## Rattus norvegicus Dnajc11, DnaJ (Hsp40) homolog, subfamily C, member 11

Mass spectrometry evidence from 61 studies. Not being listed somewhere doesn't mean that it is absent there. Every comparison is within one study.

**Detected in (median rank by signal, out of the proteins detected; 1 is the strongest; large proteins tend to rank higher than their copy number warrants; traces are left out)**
  frontal cortex	#810 of 6700 (1 study)
  neocortex	#610 of 3300 (1 study)
  spermatocytes	#720 of 4300 (1 study)
  spermatids	#720 of 4200 (1 study)
  medial prefrontal cortex	#860 of 4500 (1 study)
  R28 cells	#830 of 4200 (1 study)
  Sertoli cells	#920 of 4400 (1 study)
  spinal cord	#1200 of 6700 (2 studies, 890 to 1400)
  brain	#900 of 3300 (3 studies, 620 to 1400)
  heart	#940 of 3300 (6 studies, 620 to 2200)
  atrial cardiomyocytes	#1100 of 4400 (1 study)
  heart left ventricle	#1000 of 3300 (3 studies, 390 to 1700)
  cardiomyocytes	#1300 of 5500 (1 study)
  nucleus accumbens	#1500 of 5900 (2 studies, 1300 to 1600)
  biotube graft	#770 of 1600 (1 study)
  INS-1 cells	#1400 of 5000 (1 study)
  hippocampus	#1300 of 4400 (9 studies, middle half 940 to 1700)
  glomerulus	#1600 of 6200 (1 study)
  left ventricle	#1500 of 5400 (1 study)
  kidney tubules	#1600 of 5900 (1 study)
  kidney	#1600 of 5100 (3 studies, 1400 to 2000)
  NR8383 cells	#1800 of 6000 (1 study)
  testis	#1600 of 4400 (2 studies, 1500 to 1800)
  right ventricle	#1800 of 5300 (1 study)
  blood	#920 of 1400 (1 study)
  cerebellum molecular layer	#1800 of 5100 (1 study)
  liver	#1500 of 3500 (7 studies, 1400 to 1700)
  medial amygdala	#1700 of 4500 (1 study)
  INS-1E cells	#2600 of 10000 (1 study)
  cerebellar white matter	#1800 of 4900 (1 study)
  trigeminal ganglion	#1900 of 4800 (1 study)
  ovary	#1400 of 2400 (1 study)
  right atrium	#2200 of 5700 (1 study)
  left atrium	#2200 of 5600 (1 study)
  skeletal muscle	#1800 of 3400 (1 study)
  bone marrow mesenchymal stromal cells	#2700 of 7300 (1 study)
  cortical neurons	#2200 of 4700 (1 study)
  oligodendrocyte precursor cells	#1900 of 3400 (1 study)
  neurointermediate lobe of pituitary	#2800 of 7400 (2 studies)
  heart primordium	#2800 of 7200 (1 study)
  primitive heart tube	#2800 of 7100 (1 study)
  cardiac fibroblasts	#1800 of 2800 (1 study)
  lung	#3200 of 7600 (2 studies, 2700 to 3700)
  cultured neuronal cells	#2900 of 6300 (1 study)
  astrocytes	#2200 of 3700 (1 study)
  submandibular gland	#2700 of 4700 (1 study)

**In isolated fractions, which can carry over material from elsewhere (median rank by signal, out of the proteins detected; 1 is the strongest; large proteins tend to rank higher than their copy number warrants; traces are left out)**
  L6 myoblasts, membranes	#350 of 6200 (1 study)
  frontal cortex, synaptosomes	#460 of 6700 (1 study)
  INS-1E cells, nucleus	#630 of 9300 (1 study)
  hippocampus, synaptoneurosomes	#1100 of 3800 (1 study)

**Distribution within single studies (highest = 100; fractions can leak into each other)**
  fractions of INS-1E cells: nucleus 100, whole 11, membranes 9

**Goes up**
  angiotumoroids of primary rat breast tumor cells co-cultured with adipose-derived microvascular fragments in low-attachment culture vs spheroids of primary rat breast tumor cells grown in low-attachment culture; angiotumoroid (tumor cells plus microvascular fragments) vs tumor cell spheroid: 1.8x (n=4)

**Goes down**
  membrane-enriched fraction of rat L6 myoblast cell line differentiated into myotubes; 7-day myotubes vs undifferentiated myoblasts: 1.4x (n=3)

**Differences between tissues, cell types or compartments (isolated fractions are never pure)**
  Rattus norvegicus; cardiac fibroblasts vs cardiomyocytes: 2.1x higher (n=3)
  Rattus norvegicus INS-1E cells; nucleus vs total lysate: 8.7x higher (n=3)
  heart tissue of rats; left atrium vs left ventricle: 2.1x lower (n=3)
  Rattus norvegicus; lung vs kidney: 1.8x lower (n=4)